## Equus caballus EWS RNA binding protein 1 (EWSR1)

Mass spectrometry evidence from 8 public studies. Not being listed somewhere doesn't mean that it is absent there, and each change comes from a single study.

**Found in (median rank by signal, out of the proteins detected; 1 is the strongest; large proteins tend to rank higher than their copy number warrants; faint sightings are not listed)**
- yolk sac fluid [rank 370 of 660 (1 study)]
- endometrium [rank 830 of 2000 (1 study)]
- superficial digital flexor tendon [rank 1200 of 4600 (1 study)]
- common digital extensor tendon [rank 1200 of 3800 (1 study)]
- myofibroblasts [rank 1200 of 3200 (1 study)]
- deep digital flexor tendon [rank 1500 of 3900 (1 study)]
- articular cartilage [rank 1700 of 3000 (1 study)]
- left atrium [rank 1800 of 2800 (2 studies, 1700 to 1900)]
- left ventricle [rank 1900 of 2700 (1 study)]
- right atrium [rank 2400 of 3900 (2 studies, 1600 to 3200)]
- right ventricle [rank 3200 of 4600 (1 study)]